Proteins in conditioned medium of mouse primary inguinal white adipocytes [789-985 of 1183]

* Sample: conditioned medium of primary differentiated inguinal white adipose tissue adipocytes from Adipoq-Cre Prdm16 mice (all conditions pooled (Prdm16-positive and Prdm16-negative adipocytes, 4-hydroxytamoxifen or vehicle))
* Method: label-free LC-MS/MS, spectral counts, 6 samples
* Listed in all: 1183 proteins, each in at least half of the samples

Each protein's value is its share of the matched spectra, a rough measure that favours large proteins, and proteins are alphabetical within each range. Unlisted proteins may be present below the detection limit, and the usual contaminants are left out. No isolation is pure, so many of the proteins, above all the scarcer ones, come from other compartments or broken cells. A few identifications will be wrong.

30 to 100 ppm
Gene,Protein name,Known location
Acadvl,"Very long-chain specific acyl-CoA dehydrogenase, mitochondrial",mitochondrion
Acot9,"Acyl-coenzyme A thioesterase 9, mitochondrial",mitochondrion
Adrm1,Proteasomal ubiquitin receptor ADRM1,cytoplasm and nucleus
Agrn,Agrin,
Ak1,Adenylate kinase isoenzyme 1,cytoplasm
Akr1b1,Aldo-keto reductase family 1 member B1,cytoplasm
Ap2s1,AP-2 complex subunit sigma,cell membrane and membrane
Aprt,Adenine phosphoribosyltransferase,cytoplasm
Arsb,Arylsulfatase B,lysosome and cell surface
Asl,Argininosuccinate lyase,
Atp5if1,"ATPase inhibitor, mitochondrial",
Atp5pf,"ATP synthase peripheral stalk subunit F6, mitochondrial",mitochondrion
Atp6v1g1,V-type proton ATPase subunit G 1,apical cell membrane
B4galt5,"Beta-1,4-galactosyltransferase 5",Golgi
C1qbp,"Complement component 1 Q subcomponent-binding protein, mitochondrial",
Ca2,Carbonic anhydrase 2,cytoplasm and cell membrane
Capn1,Calpain-1 catalytic subunit,cytoplasm and cell membrane
Cavin2,Caveolae-associated protein 2,cytoplasm and cytosol
Cbr1,Carbonyl reductase [NADPH] 1,cytoplasm
Cc2d2b,Coiled-coil and C2 domain containing 2B,
Ccn5,CCN family member 5,secreted
Cd180,CD180 antigen,cell membrane
Cdc37,Hsp90 co-chaperone Cdc37,cytoplasm
Cdh2,Cadherin-2,cell membrane and sarcolemma
Cdv3,Protein CDV3,cytoplasm
Chmp4b,Charged multivesicular body protein 4b,cytoplasm and cytosol
Ckap4,Cytoskeleton-associated protein 4,endoplasmic reticulum and cell membrane
Col16a1,Collagen alpha-1(XVI) chain,secreted and extracellular space
Cops3,COP9 signalosome complex subunit 3,cytoplasm and nucleus
Cops4,COP9 signalosome complex subunit 4,cytoplasm and nucleus
Cops5,COP9 signalosome complex subunit 5,cytoplasm and cytosol
Cops6,COP9 signalosome complex subunit 6,cytoplasm and nucleus
Corin,Atrial natriuretic peptide-converting enzyme,cell membrane and secreted
Cp,Ceruloplasmin,secreted
Creld2,Protein disulfide isomerase Creld2,endoplasmic reticulum
Crk,Adapter molecule crk,
Ctbs,Di-N-acetylchitobiase,lysosome
Cttn,Src substrate cortactin,cytoplasm and cytoskeleton
Cuta,Protein CutA,
Dbn1,Drebrin,cytoplasm and cell projection
Denr,Density-regulated protein,cytoplasm
Dnajc3,DnaJ homolog subfamily C member 3,endoplasmic reticulum
Dnm1l,Dynamin-1-like protein,cytoplasm and cytosol
Dpp3,Dipeptidyl peptidase 3,
Dync1i2,Cytoplasmic dynein 1 intermediate chain 2,cytoplasm and cytoskeleton
Ech1,"Delta(3,5)-Delta(2,4)-dienoyl-CoA isomerase, mitochondrial",mitochondrion and peroxisome
Eif1,Eukaryotic translation initiation factor 1,cytoplasm
Eif3f,Eukaryotic translation initiation factor 3 subunit F,cytoplasm
Eif3g,Eukaryotic translation initiation factor 3 subunit G,cytoplasm and nucleus
Eif4g1,"Eukaryotic translation initiation factor 4, gamma 1",
Eif4h,Eukaryotic translation initiation factor 4H,cytoplasm and perinuclear region
Eloc,Elongin C,
Ephx2,Bifunctional epoxide hydrolase 2,cytoplasm and peroxisome
Eprs1,Bifunctional glutamate/proline--tRNA ligase,cytoplasm and cytosol
Esd,S-formylglutathione hydrolase,
Etfa,"Electron transfer flavoprotein subunit alpha, mitochondrial",mitochondrion
Etfb,Electron transfer flavoprotein subunit beta,mitochondrion
Ewsr1,RNA-binding protein EWS,nucleus and cytoplasm
Fam184a,"Family with sequence similarity 184, member A",
Fkbp4,Peptidyl-prolyl cis-trans isomerase FKBP4,cytoplasm and cytosol
Fmod,Fibromodulin,secreted and extracellular space
G6pdx,Glucose-6-phosphate 1-dehydrogenase X,cytoplasm and cytosol
Galc,Galactocerebrosidase,lysosome
Galm,Galactose mutarotase,cytoplasm
Galnt2,Polypeptide N-acetylgalactosaminyltransferase,
Gars1,Glycine--tRNA ligase,cytoplasm and mitochondrion
Gart,Trifunctional purine biosynthetic protein adenosine-3,
Gba1,Lysosomal acid glucosylceramidase,lysosome
Gga1,ADP-ribosylation factor-binding protein GGA1,Golgi and endosome membrane
Glrx5,"Glutaredoxin-related protein 5, mitochondrial",mitochondrion
Gmfb,Glia maturation factor beta,
Golm1,Golgi membrane protein 1,Golgi
Grb2,Growth factor receptor-bound protein 2,nucleus and cytoplasm
H2-K1,"H-2 class I histocompatibility antigen, K-B alpha chain",membrane
Hars1,"Histidine--tRNA ligase, cytoplasmic",cytoplasm
Hibch,"3-hydroxyisobutyryl-CoA hydrolase, mitochondrial",mitochondrion
Hmbs,Porphobilinogen deaminase,cytoplasm and cytosol
Hmga1,High mobility group protein HMG-I/HMG-Y,nucleus and chromosome
Hmgb1,High mobility group protein B1,
Hnrnpc,Heterogeneous nuclear ribonucleoproteins C1/C2,nucleus
Hnrnpd,Heterogeneous nuclear ribonucleoprotein D0,nucleus and cytoplasm
Hsbp1,Heat shock factor-binding protein 1,nucleus
Hypk,Huntingtin-interacting protein K,nucleus and cytoplasm
Ide,Insulin-degrading enzyme,
Idi1,Isopentenyl-diphosphate Delta-isomerase 1,peroxisome
Ilf2,Interleukin enhancer-binding factor 2,nucleus and nucleolus
Itgb2,Integrin beta-2,cell membrane and membrane raft
Kif27,Kinesin-like protein KIF27,cytoplasm and cytoskeleton
Lamtor3,Ragulator complex protein LAMTOR3,late endosome membrane
Letm1,Mitochondrial proton/calcium exchanger protein,mitochondrion
Lman2,Vesicular integral-membrane protein VIP36,Golgi
Loxl3,Lysyl oxidase homolog 3,secreted and extracellular space
Lsm8,U6 snRNA-associated Sm-like protein LSm8,nucleus
Ltbp3,Latent-transforming growth factor beta-binding protein 3,secreted and extracellular space
Lxn,Latexin,cytoplasm
Ly86,Lymphocyte antigen 86,secreted and extracellular space
Lyz1,Lysozyme C-1,secreted
Map1lc3b,Microtubule-associated protein 1 light chain 3 beta,cytoplasmic vesicle and autophagosome membrane
Mapre1,Microtubule-associated protein RP/EB family member 1,cytoplasm and cytoskeleton
Marcksl1,MARCKS-related protein,cytoplasm and cytoskeleton
Mgat5,"Alpha-1,6-mannosylglycoprotein 6-beta-N-acetylglucosaminyltransferase A",Golgi and perikaryon
Minpp1,Multiple inositol polyphosphate phosphatase 1,endoplasmic reticulum and secreted
Mt2,Metallothionein-2,
Mtpn,Myotrophin,cytoplasm and nucleus
Nap1l1,Nucleosome assembly protein 1-like 1,nucleus and cytoplasm
Nav3,Neuron navigator 3,nucleus
Nenf,Neudesin,secreted and extracellular space
Nisch,Nischarin,
Nmt1,Glycylpeptide N-tetradecanoyltransferase 1,cytoplasm and cytosol
Nono,Non-POU domain-containing octamer-binding protein,nucleus and nucleolus
Npepl1,Probable aminopeptidase NPEPL1,
Ogfr,Opioid growth factor receptor,cytoplasm and nucleus
Ostf1,Osteoclast-stimulating factor 1,cytoplasm
Otub1,Ubiquitin thioesterase OTUB1,cytoplasm
P4ha2,Prolyl 4-hydroxylase subunit alpha-2,endoplasmic reticulum
Paics,Bifunctional phosphoribosylaminoimidazole carboxylase/phosphoribosylaminoimidazole succinocarboxamide synthetase,
Pam,Peptidyl-glycine alpha-amidating monooxygenase,cytoplasmic vesicle and secretory vesicle membrane
Pcbp2,Poly(rC)-binding protein 2,nucleus and cytoplasm
Pcmt1,Protein-L-isoaspartate(D-aspartate) O-methyltransferase,cytoplasm and cytosol
Pcna,Proliferating cell nuclear antigen,
Pdgfrl,Platelet-derived growth factor receptor-like protein,secreted
Pdlim1,PDZ and LIM domain protein 1,cytoplasm and cytoskeleton
Pea15,Astrocytic phosphoprotein PEA-15,cytoplasm
Pfdn2,Prefoldin subunit 2,nucleus and cytoplasm
Pfkl,"ATP-dependent 6-phosphofructokinase, liver type",cytoplasm
Pgp,Glycerol-3-phosphate phosphatase,
Plpbp,Pyridoxal phosphate homeostasis protein,
Ppid,Peptidyl-prolyl cis-trans isomerase D,cytoplasm and nucleus
Ppm1a,Protein phosphatase 1A,nucleus and cytoplasm
Ppp1ca,Serine/threonine-protein phosphatase PP1-alpha catalytic subunit,cytoplasm and nucleus
Ppp1r7,Protein phosphatase 1 regulatory subunit 7,nucleus
Ppp3ca,Uncharacterized protein,
Prep,Prolyl endopeptidase,cytoplasm
Procr,Endothelial protein C receptor,membrane
Psmb8,Proteasome subunit beta type-8,cytoplasm and nucleus
Psmc1,26S proteasome regulatory subunit 4,cytoplasm and nucleus
Psmc2,26S proteasome regulatory subunit 7,cytoplasm
Psmc5,26S proteasome regulatory subunit 8,cytoplasm and nucleus
Ptma,Prothymosin alpha,nucleus
Pura,Transcriptional activator protein Pur-alpha,
Q9QWJ3,Alpha-1-globin,
Rad23a,UV excision repair protein RAD23 homolog A,nucleus
Ranbp1,Ran-specific GTPase-activating protein,
Rap1gds1,Rap1 GTPase-GDP dissociation stimulator 1,cytoplasm and cytosol
Rars1,"Arginine--tRNA ligase, cytoplasmic",cytoplasm and cytosol
Rbbp4/Rbbp7,Histone-binding protein RBBP4,nucleus and chromosome
Rexo2,"Oligoribonuclease, mitochondrial",mitochondrion and cytoplasm
Rhoa,Transforming protein RhoA,
Rnpep,Aminopeptidase B,secreted
Rpl11,Large ribosomal subunit protein uL5,nucleus and nucleolus
Rpl23,Large ribosomal subunit protein uL14,cytoplasm
Rpl28,Large ribosomal subunit protein eL28,cytoplasm
Rpl30,Large ribosomal subunit protein eL30,cytoplasm
Rpl35a,Large ribosomal subunit protein eL33,cytoplasm
Rpl4,Large ribosomal subunit protein uL4,cytoplasm
Rpl7a,Large ribosomal subunit protein eL8,cytoplasm
Rpl9,Large ribosomal subunit protein uL6,cytoplasm
Rps10,Small ribosomal subunit protein eS10,cytoplasm and nucleus
Rps13,Small ribosomal subunit protein uS15,cytoplasm and nucleus
Rps15a,Small ribosomal subunit protein uS8,cytoplasm and nucleus
Rps23,Small ribosomal subunit protein uS12,
Rps24,Small ribosomal subunit protein eS24,cytoplasm and nucleus
Rps26,Small ribosomal subunit protein eS26,cytoplasm and cytosol
Rps27l/Rps27,Small ribosomal subunit protein eS27-like,
Rps6,Small ribosomal subunit protein eS6,cytoplasm and nucleus
Rps7,Small ribosomal subunit protein eS7,cytoplasm and cytoskeleton
Rps8,Small ribosomal subunit protein eS8,cytoplasm and membrane
Rsu1,Ras suppressor protein 1,
RTRAF,"RNA transcription, translation and transport factor protein",nucleus and cytoplasm
Sec24d,"SEC24 homolog D, COPII coat complex component",
Septin8,Septin 8,
Sf3b1,Splicing factor 3B subunit 1,nucleus
Snd1,Staphylococcal nuclease domain-containing protein 1,cytoplasm and nucleus
Snx5,Sorting nexin-5,endosome and early endosome
Srsf2,Serine/arginine-rich splicing factor 2,
Stmn1,Stathmin,
Sugt1,Protein SGT1 homolog,cytoplasm and nucleus
Sumo2,Small ubiquitin-related modifier 2,nucleus and pml body
Syap1,Synapse-associated protein 1,cytoplasm and perinuclear region
Tardbp,TAR DNA-binding protein 43,
Tcof1,Treacle ribosome biogenesis factor 1,
Thbs3,Thrombospondin-3,
Tom1,Target of myb1 trafficking protein,
Tpd52,Tumor protein D52,
Trim28,Transcription intermediary factor 1-beta,nucleus
Tsn,Translin,cytoplasm and nucleus
Tsnax,Translin-associated protein X,cytoplasm and perinuclear region
Tubb2a,Tubulin beta-2A chain,cytoplasm and cytoskeleton
Tufm,"Elongation factor Tu, mitochondrial",mitochondrion
Txndc17,Thioredoxin domain-containing protein 17,cytoplasm
Uba2,SUMO-activating enzyme subunit 2,cytoplasm and nucleus
Uchl3,Ubiquitin carboxyl-terminal hydrolase isozyme L3,cytoplasm
Uqcrfs1,"Cytochrome b-c1 complex subunit Rieske, mitochondrial",mitochondrion
Vps26b,Vacuolar protein sorting-associated protein 26B,cytoplasm and membrane
Vps29,Vacuolar protein sorting-associated protein 29,cytoplasm and membrane
Xpnpep1,Xaa-Pro aminopeptidase 1,
Xpo1,Exportin-1,cytoplasm and nucleus